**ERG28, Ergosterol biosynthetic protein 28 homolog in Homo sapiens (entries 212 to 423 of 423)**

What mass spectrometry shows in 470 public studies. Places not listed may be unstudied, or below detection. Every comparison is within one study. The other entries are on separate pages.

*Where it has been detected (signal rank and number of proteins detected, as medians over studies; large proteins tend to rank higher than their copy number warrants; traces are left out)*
* blood outgrowth endothelial cells [no. 4000 of 8300 (1 study)]
* peripheral blood mononuclear cells [no. 3500 of 6600 (1 study)]
* colon mucosa [no. 3100 of 4900 (1 study)]
* HLE-B3 cells [no. 3000 of 4600 (1 study)]
* MDA-MB-468 cells [no. 3600 of 6700 (3 studies, 2900 to 6500)]
* MEG-01 cells [no. 3800 of 7300 (2 studies, 2600 to 5000)]
* EA.hy926 cells [no. 3900 of 7900 (2 studies, 2800 to 5000)]
* valve interstitial cells [no. 3800 of 7600 (1 study)]
* colon goblet cells [no. 3600 of 6800 (1 study)]
* SW620 cells [no. 3700 of 6800 (3 studies, 3100 to 4700)]
* iPSC-derived cardiomyocytes [no. 3500 of 6300 (4 studies, 1200 to 4400)]
* U937 cells [no. 3800 of 7300 (1 study)]
* A549 cells [no. 3900 of 7300 (11 studies, middle half 2800 to 4500)]
* Huh7 cells (Homo sapiens with Severe acute respiratory syndrome coronavirus 2) [no. 3900 of 7600 (1 study)]
* monocyte-derived macrophages [no. 3400 of 5800 (3 studies, 2400 to 3800)]
* EBC-1 cells [no. 3800 of 7100 (1 study)]
* iPSC-derived myoblasts [no. 3500 of 5700 (1 study)]
* ovarian clear cell carcinoma cells [no. 3600 of 6100 (1 study)]
* iPS cells [no. 3000 of 4300 (3 studies, 2100 to 3700)]
* kidney cortex [no. 3600 of 6200 (1 study)]
* A549-ACE2 cells [no. 3600 of 6000 (2 studies, 3500 to 3600)]
* MV4-11 cells [no. 4000 of 7400 (3 studies, 3200 to 4400)]
* peripheral blood leukemia cells [no. 3500 of 5600 (1 study)]
* BT-549 cells [no. 3900 of 7000 (1 study)]
* stem cell-derived islets [no. 3200 of 4700 (1 study)]
* SaOS-2 cells [no. 4000 of 7000 (1 study)]
* HAP1 cells [no. 4000 of 7000 (6 studies, 2700 to 4200)]
* A549 cells (Homo sapiens with Influenza A virus) [no. 4400 of 8800 (2 studies, 3900 to 5000)]
* iPSC-derived neural cells [no. 4300 of 8300 (1 study)]
* dermal lymphatic endothelial cells [no. 3200 of 4600 (1 study)]
* embryonic stem cells [no. 4300 of 8100 (4 studies, 2600 to 5300)]
* ES-2 cells [no. 3300 of 4800 (1 study)]
* HPNE cells [no. 3400 of 4900 (1 study)]
* A549-ACE2 cells (Homo sapiens with Severe acute respiratory syndrome coronavirus 2) [no. 3800 of 6000 (2 studies, 3700 to 3800)]
* CD4+CCR6+ T cells [no. 3400 of 5000 (1 study)]
* OV81.2 cells [no. 4100 of 7200 (1 study)]
* SK-BR-3 cells [no. 3700 of 5600 (1 study)]
* breast [no. 4200 of 7300 (1 study)]
* osteosarcoma cells [no. 4200 of 7100 (1 study)]
* kidney endothelial cells [no. 4600 of 8500 (1 study)]
* 293T cells [no. 4300 of 7600 (1 study)]
* iPSC-derived macrophages [no. 4700 of 9100 (1 study)]
* SNU-423 cells [no. 4000 of 6600 (1 study)]
* lung [no. 4300 of 7300 (4 studies, 1400 to 6600)]
* articular chondrocytes [no. 4300 of 7200 (1 study)]
* 293T cells (Homo sapiens with Severe acute respiratory syndrome coronavirus 2) [no. 4400 of 7600 (1 study)]
* KM12 cells [no. 4200 of 6700 (1 study)]
* GP2d cells [no. 4000 of 6200 (1 study)]
* osteoblasts [no. 4300 of 7100 (1 study)]
* bone marrow mesenchymal stem cells [no. 4300 of 7100 (1 study)]
* MOLT-4 cells [no. 4000 of 6100 (1 study)]
* D283 Med cells [no. 5100 of 9600 (1 study)]
* endothelial colony forming cells [no. 4700 of 8300 (1 study)]
* RKO cells [no. 4300 of 6700 (2 studies, 3600 to 4900)]
* SU.86.86 cells [no. 4600 of 7900 (1 study)]
* testis [no. 4000 of 5700 (1 study)]
* aortic endothelial cells [no. 4900 of 8600 (1 study)]
* MM1 cells [no. 4000 of 5900 (1 study)]
* HL-60 cells [no. 4000 of 5700 (1 study)]
* embryoid bodies [no. 5200 of 9500 (1 study)]
* OECM-1 cells [no. 4300 of 6700 (1 study)]
* WM239A cells [no. 4500 of 7200 (1 study)]
* iPSC-derived neuronal cells [no. 4700 of 7600 (1 study)]
* iPSC-derived endothelial cells [no. 4400 of 6700 (1 study)]
* U-87 MG cells [no. 4700 of 7400 (1 study)]
* colorectal tumor [no. 5400 of 10000 (1 study)]
* PEO1 cells [no. 4400 of 6300 (1 study)]
* liver endothelial cells [no. 5200 of 8400 (1 study)]
* hESC-derived organoids [no. 4800 of 7200 (1 study)]
* lung endothelial cells [no. 5300 of 8500 (1 study)]
* GSC456 glioblastoma stem cells [no. 4800 of 7000 (1 study)]
* MEL202 R625G-DEG cells [no. 5100 of 7900 (1 study)]
* prefrontal cortex [no. 5400 of 8500 (1 study)]
* brain endothelial cells [no. 5400 of 8500 (1 study)]
* BT-20 cells [no. 5300 of 8100 (1 study)]
* NCI-H1568 cells [no. 5000 of 7200 (1 study)]
* Ewing sarcoma cells [no. 5000 of 7300 (1 study)]
* lymphoma cell lines [no. 5700 of 9100 (1 study)]
* lentoid bodies [no. 5600 of 8700 (1 study)]
* head and neck squamous cell carcinoma tumor [no. 5700 of 9200 (1 study)]
* KYSE-270 cells [no. 5700 of 8300 (1 study)]
* foreskin fibroblasts [no. 5900 of 9000 (1 study)]
* LS180 cells [no. 7000 of 11000 (1 study)]

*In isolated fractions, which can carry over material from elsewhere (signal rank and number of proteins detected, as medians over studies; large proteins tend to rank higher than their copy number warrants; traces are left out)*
* induced pluripotent stem cells, mitochondria-enriched membranes [no. 360 of 3300 (1 study)]
* lung, extracellular vesicles [no. 280 of 1800 (1 study)]
* HEK293T cells, REEP5-positive ER membrane vesicles [no. 410 of 3700 (1 study)]
* MCF7 cells, membrane and organelle fraction [no. 350 of 1800 (1 study)]
* ARPE-19 cells, late endosomes [no. 450 of 2400 (1 study)]
* P493-6 cells, membranes [no. 500 of 2700 (1 study)]
* IMR-90 cells, soluble fraction [no. 820 of 7100 (1 study)]
* liver, microsomes [no. 730 of 3800 (1 study)]
* IMR-90 cells, insoluble fraction [no. 1100 of 7300 (1 study)]
* HEK293 cells, mitochondria [no. 1200 of 7000 (2 studies, 780 to 1500)]
* umbilical vein endothelial cells, mitochondria [no. 830 of 2900 (1 study)]
* iPSC-derived cardiac fibroblast matrix, decellularized extracellular matrix [no. 1300 of 5700 (1 study)]
* SK-N-AS cells, plasma membrane [no. 1200 of 4400 (1 study)]
* BEAS-2B cells, cytoplasm [no. 1100 of 3800 (1 study)]
* A549 cells, early endosomes (Homo sapiens with Influenza A virus) [no. 1900 of 7400 (1 study)]
* A549 cells, late endosomes (Homo sapiens with Influenza A virus) [no. 2000 of 7200 (1 study)]

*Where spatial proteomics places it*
* endoplasmic reticulum [Flp-In 293 cells, MRC-5 cells, HEK293 cells, iNeurons]

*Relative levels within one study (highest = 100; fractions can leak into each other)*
* biliary tract cancer cell lines 100, thyroid cancer cells 85, upper aerodigestive tract cancer cell lines 76, endometrium cancer cell lines 68, down to prostate cancer cell lines 36
* HCC70 cells 100, HCC1569 cells 63, HCC1187 cells 56, BT-549 cells 46, down to HCC1954 cells 27
* hepatocytes 100, hepatic stellate cells 12, liver sinusoidal endothelial cells 12, Kupffer cells 7
* SK-MEL-3 cells 100, SH-4 cells 73, SK-MEL-1 cells 44, G-361 cells 40, down to A375 cells 11
* COG-LL-356h cells 100, CCRF-SB cells 93, TALL-104 cells 88, TANOUE cells 81, down to COG-LL-319h cells 26
* induced pluripotent stem cells 100, iPSC-derived endothelial cells 43, HUVEC 23
* Hep3B cells 100, PLC/PRF/5 cells 60, Huh7 cells 53, PH5CH hepatocytes 53, down to HLF cells 12
* A431 cells 100, MCF7 cells 91, NCI-H2030 cells 51, Jurkat cells 45, down to K562 cells 6
* Hep3B cells 100, PLC/PRF/5 cells 60, Huh7 cells 53, PH5CH cells 52, down to PH5CM-LTb1 cells 10
* astrocytes 100, GIN8 cells 59, GIN28 cells 57, GIN31 cells 32
* CaOV3 cells 100, NIH:OVCAR-3 cells 61, KURAMOCHI cells 53, IGROV1 cells 52, down to ES-2 cells 23
* fractions of HEK293T cells: REEP5-positive ER membrane vesicles 100, microsomes 7, whole 5
* fractions of MDA-MB-231 cells: large extracellular vesicles 100, motile vesicles 72, blebbisomes 60, small extracellular vesicles 3

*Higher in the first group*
* 6 Gy irradiation (48 h) vs untreated, in PBRM1 knockout cells [human 1BR3-hTERT immortalized fibroblasts]: 1.7x (n=2)
* gefitinib (48 h) vs untreated, both with BCL6 siRNA [human A431 epidermoid carcinoma cells]: 1.5x (n=3)
* 3D culture vs 2D adherent culture, control shGFP cells [human A673 Ewing sarcoma cells]: 1.5x (n=3)
* adrenocortical tumour vs normal adrenal tissue [adrenal gland tissue from children]: 2.6x (n=32)
* osteogenic induction for 14 days vs growth medium (day 0), mock control cells [human ASC/TERT1 adipose-derived mesenchymal stem cells carrying an empty vector]: quantified only in mock day 14 (n=3)
* alpha variant SARS-CoV-2 (7 days) vs not infected [human Calu-3 lung adenocarcinoma cells]: 1.3x (n=3)
* 0.3 µM Compound X (18 h) vs DMSO vehicle [primary human intrahepatic cholangiocytes grown in culture]: 1.9x (n=3)
* differentiated cells vs stem cells [differentiated epithelial cells of human colon organoids grown in vitro vs stem cells of human colon organoids grown in vitro]: 2.1x (n=3)
* 1% O2 vs 20% O2 for 7 days [primary human coronary artery endothelial cells cultured for 7 days]: 2.1x (n=5)
* covalent PIN1 inhibitor CL71 vs DMSO [cultured human cells]: 1.5x (n=2)
* covalent PIN1 inhibitor CL74 vs DMSO [cultured human cells]: 1.4x (n=2)
* Torin plus ATR inhibitor vs Torin alone [cultured human cells (FamC set)]: 1.5x (n=4)
* Torin plus ATR inhibitor vs Torin alone [cultured human cells (FamB set)]: 1.7x (n=4)
* rosiglitazone vs solvent control [adipocytes differentiated in culture from stromal vascular fraction cells of human subcutaneous adipose tissue]: 3.5x (n=7)
* 5 µM FRB44 vs untreated [patient-derived GNS166 glioma stem cells cultured as adherent neural stem cell cultures]: 2x (n=4)
* 5 µM FRB56 vs untreated [patient-derived GNS166 glioma stem cells cultured as adherent neural stem cell cultures]: 1.8x (n=4)
* BRG1 knockout after 8 months vs early time point [human HCT116 colorectal cancer cells]: 1.3x (n=2)
* CB039 (24 h) vs DMSO [human HCT-116 colon cancer cells]: 2.2x (n=4)
* CB093 (24 h) vs DMSO [human HCT-116 colon cancer cells]: 2.9x (n=4)
* auxin-induced UPF1 depletion (24 h) vs DMSO [human HCT116 cells with auxin-inducible degron-tagged UPF1]: 1.5x (n=4)
* day 12 of HC3X differentiation vs day 0 undifferentiated [human induced pluripotent stem cells undergoing hepatogenic differentiation]: 1.5x (n=4)
* RSL3 vs vehicle (DMSO) [human HT-1080 fibrosarcoma cells]: 1.6x (n=3)
* serum starvation (0.01% FBS, 1 day) vs complete medium [proliferative early-passage human IMR90 lung fibroblasts]: 5.4x (n=3)
* replicative senescence vs proliferative cells [human IMR90 lung fibroblasts]: 1.6x (n=4)
* iPSC 201B7 vs parental dermal fibroblasts [human induced pluripotent stem cells 201B7 vs human dermal fibroblasts HDF1388 in culture]: 2.1x (n=3)
* day 28 of neuronal differentiation vs undifferentiated iPSCs [human KOLF2.1J iPSCs differentiated into neurons in culture]: 2.1x (n=5)
* day 4 of differentiation vs day 0 iPSCs [human Ff-I01 iPSCs differentiated into hepatocyte-like cells in 2D culture]: 3.1x (n=2)
* day 7 of differentiation vs day 0 iPSCs [human Ff-I01 iPSCs differentiated into hepatocyte-like cells in 2D culture]: 2.5x (n=3)
* day 9 of differentiation vs day 0 iPSCs [human Ff-I01 iPSCs differentiated into hepatocyte-like cells in 2D culture]: 2.8x (n=3)
* day 11 of differentiation vs day 0 iPSCs [human Ff-I01 iPSCs differentiated into hepatocyte-like cells in 2D culture]: 3.2x (n=3); this study has 3 more such comparisons
* CDS2 knockout vs control sgRNA [human K562 leukemia cells]: 2.5x (n=4)
* compound T (48 h) vs DMSO [human LNCaP cells]: 1.8x (n=3)
* day 15 of differentiation vs day 0, wild type [human LUHMES cells differentiated towards neurons in culture]: 1.9x (n=3)
* CL1-5 cell line vs CL1-0 cell line [membrane proteins from human lung adenocarcinoma cell lines]: 1.6x (n=3)
* long-term estrogen-deprived (LTED) vs parental, both serum-starved and unstimulated [human MCF7 breast cancer cells]: 1.9x (n=3)
* long-term estrogen-deprived (LTED) cells in their own estrogen-free medium vs parental cells in normal medium [human MCF7 breast cancer cells]: 1.9x (n=3)
* long-term estrogen deprivation vs parental regular medium [human MCF7 breast cancer cells]: 2.6x (n=3)
* palbociclib (7 days) vs DMSO, in serum-containing medium [human MDA-MB-231 breast cancer cells]: 1.7x (n=2)
* CDS2 knockout vs control sgRNA [human NCI-H2030 lung cancer cells]: 2.1x (n=4)
* doxycycline-induced CDS2 knockout vs DMSO vehicle [human OMM2.5 uveal melanoma cells expressing Cas9 with a doxycycline-inducible CDS2 sgRNA]: 1.5x (n=3)
* RMC-7977 (168 h) vs DMSO [human PANC-1 pancreatic cancer cells]: 3.4x (n=3)
* JWJ-01-306 (3 days) vs DMSO [human pancreatic ductal adenocarcinoma cells]: 1.7x (n=3)
* sotorasib plus JWJ-01-306 vs sotorasib alone (3 days) [human pancreatic ductal adenocarcinoma cells]: 1.6x (n=3)
* JWJ-01-306 (5 days) vs DMSO [human pancreatic ductal adenocarcinoma cells]: 2.7x (n=3)
* sotorasib plus JWJ-01-306 vs sotorasib alone (5 days) [human pancreatic ductal adenocarcinoma cells]: 2.7x (n=3)
* doxycycline-induced EWSR1-FLI1 knockdown vs untreated [human RD-ES Ewing sarcoma cells with doxycycline-inducible EWSR1-FLI1 shRNA]: 1.6x (n=3)
* day 8 vs day 0 of neuronal induction, 2D culture [human ReNcell neural stem cells differentiated into neurons]: 1.7x (n=2)
* day 18 vs day 0 of neuronal induction, 2D culture [human ReNcell neural stem cells differentiated into neurons]: 1.5x (n=2)
* day 3 vs day 0 of neuronal induction, 3D culture [human ReNcell neural stem cells differentiated into neurons]: 1.6x (n=2)
* day 8 vs day 0 of neuronal induction, 3D culture [human ReNcell neural stem cells differentiated into neurons]: 1.8x (n=2)
* palbociclib alone (enlarged) vs palbociclib plus Torin1 for 6 days [human RPE1 cells arrested in G1 with palbociclib]: 2.1x (n=3)
* 10 µM TBBPA vs DMSO (8 days) [in vitro differentiated human SGBS adipocytes]: 1.8x (n=4)
* differentiation for 10 days vs undifferentiated, wild type [human SH-SY5Y neuroblastoma cells]: 2.6x (n=3)
* CDS2 knockout vs control sgRNA [human SK-MEL-2 melanoma cells]: 2.4x (n=4)
* EZH2 inhibitor vs DMSO [human SU-DHL-6 diffuse large B cell lymphoma cells]: 1.5x (n=4)
* DOT1L inhibitor plus EZH2 inhibitor vs DMSO [human SU-DHL-6 diffuse large B cell lymphoma cells]: 1.7x (n=4)
* hypoxia vs normoxia, both at pH 6.4 [human SW1222 colorectal cancer cells]: 1.5x (n=3)
* 2% DMSO vs N2B27 medium without DMSO [human naive pluripotent stem cells differentiated in 2D culture toward trophectoderm]: 1.8x
* 1 nM R1881 for 28 h vs DMSO [human VCaP prostate cancer cells after 2 days in hormone-deprived medium]: 1.6x (n=3)

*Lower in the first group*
* interferon gamma (600 ng/ml, 48 h) vs DMSO vehicle control [colorectal cancer patient-derived organoid cells expanded in culture]: 1.9x (n=3)
* embryoid bodies vs iPSCs [embryoid bodies differentiated from human hi12 iPSCs vs human hi12 induced pluripotent stem cells]: 1.6x (n=3)
* embryoid body differentiation vs undifferentiated stem cells [embryoid bodies differentiated from human HS980 embryonic stem cells vs human HS980 embryonic stem cells]: 1.4x (n=3)
* gefitinib-resistant HCC827/GR vs parental HCC827 [human HCC827 lung adenocarcinoma cells]: 2.1x (n=3)
* NDUFS2 knockout vs wild type [human HEK293T cells]: 1.5x (n=3)
* serum-free substitute vs fetal bovine serum at seeding, 1 week culture [3D spheroids of primary human hepatocytes]: 1.7x (n=4)
* sodium butyrate (0.5 mM, 5 days) vs undifferentiated [human HL-60 clone 15 cells]: 3.2x (n=4)
* sodium butyrate plus IL-5 (5 days) vs undifferentiated [human HL-60 clone 15 cells]: 3.5x (n=4)
* Ngn2-induced neurons (18 days) vs hiPSCs [human hiPSC-derived Ngn2-induced neurons vs human hiPSCs]: 1.9x (n=2)
* pro-fibrotic conditions (no bFGF, higher seeding density) vs control (bFGF) [decellularized extracellular matrix deposited by iPSC-derived cardiac fibroblasts]: 3.7x (n=3)
* iPSC-derived endothelial cells (day 21) vs undifferentiated iPSCs [human iPSC-derived endothelial cells vs human induced pluripotent stem cells]: 2.3x (n=3)
* erdafitinib-resistant vs parental [human JMSU1 bladder cancer cells]: 1.8x (n=3)
* chronic BRAF-inhibitor resistant vs parental, both DMSO-treated [human K029A melanoma cells]: 1.6x (n=3)
* lymphocyte-rich hepatocellular carcinoma vs adjacent normal tissue [formalin-fixed paraffin-embedded liver tissue from patients with hepatocellular carcinoma]: 2.2x (n=13)
* hepatocellular carcinoma tumor vs adjacent non-tumorous liver [immune cell-depleted cell pellets (tumor, hepatocyte and stromal cells) from liver tissue of patients with hepatocellular carcinoma]: 1.6x (n=29)
* LNCaP prostate cancer cells vs benign RWPE-1 cells, both in MEM [human LNCaP prostate cancer cells vs human RWPE-1 benign prostate epithelial cells]: 1.5x (n=3)
* lung tumor vs normal tumor-adjacent tissue [lung tissue of non-small cell lung cancer patients]: 1.6x (n=25)
* CAF-induced MDSC vs immature dendritic cells [monocyte-derived myeloid cells from healthy human blood donors]: 2.2x (n=3)
* day 120 vs day 40 in hSYN1::dTomato+ neurons [hSYN1::dTomato-positive cells FACS-sorted from telencephalic organoids grown from human H9 dual reporter stem cells]: 1.4x (n=3)
* 12 h after enzymatic dissociation vs undissociated monolayer [human induced pluripotent stem cell-derived retinal pigment epithelium monolayers]: 1.4x (n=3)
* SW620 vs SW480 cells [human SW620 colorectal adenocarcinoma cells vs human SW480 colorectal adenocarcinoma cells]: 1.7x (n=3)

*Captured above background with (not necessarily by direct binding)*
* FLAG-PLIN5 pull-down vs FLAG-β-Gal pull-down [anti-FLAG pull-downs from human AC16 cardiomyocytes]: quantified only in PLIN5 wt IP (n=3)
* FLAG-PLIN5(Δ461-463) pull-down vs FLAG-β-Gal pull-down [anti-FLAG pull-downs from human AC16 cardiomyocytes]: quantified only in PLIN5 Δ461-463 IP (n=3)
* TXNDC15-GFP pull-down vs control IP [GFP pull-downs from human cultured epithelial cells]: 22x (n=2)
* PLD3-FLAG pull-down vs untagged PLD3 control [anti-FLAG pull-downs from human HEK293T cells co-expressing PLD3 and FICD]: quantified only in PLD3-FLAG bait (n=3)

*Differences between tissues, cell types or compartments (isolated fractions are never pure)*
* membrane/organelle fraction vs cytosol, resting cells [Homo sapiens CD4+ T cells]: 5.2x higher (n=3)
* cultured fibroblasts vs cultured keratinocytes [Homo sapiens]: quantified only in keratinocytes (n=5)
* foreskin fibroblasts vs HS980 embryonic stem cells [Homo sapiens]: 1.5x lower (n=3)
* HCT116 vs HCT15 cells, both with BSA vehicle [Homo sapiens]: 3x lower (n=6)
* microsomes vs cell lysate [human HEK293T cells expressing cleavable epitope-tagged REEP5]: 1.5x higher (n=3)
* hepatic stellate cells vs hepatocytes [Homo sapiens]: 7.7x lower (n=3)
* HUVECs vs iPSCs [Homo sapiens]: 4.1x lower (n=3)
* hiPS cells vs HEK293 cells, both carrying inducible KRAB-dCas9 [Homo sapiens]: 1.7x higher (n=3)
* KURAMOCHI vs OVSAHO cells [Homo sapiens]: 1.5x higher (n=6)
* KURAMOCHI vs CAOV3 cells [Homo sapiens]: 1.9x lower (n=6)
* liver sinusoidal endothelial cells vs hepatocytes [Homo sapiens]: 8.3x lower (n=3)
* MoVes vs small EVs [extracellular vesicles from human MDA-MB-231 breast cancer cells]: 23x higher (n=3)
* nucleus vs cytosol [human neural stem cells]: 1.7x higher (n=4)
* ductal organoids vs exocrine tissue [Homo sapiens]: 3.3x higher (n=2)
* whole adipose tissue vs stromal vascular fraction [Homo sapiens]: 1.6x lower (n=7)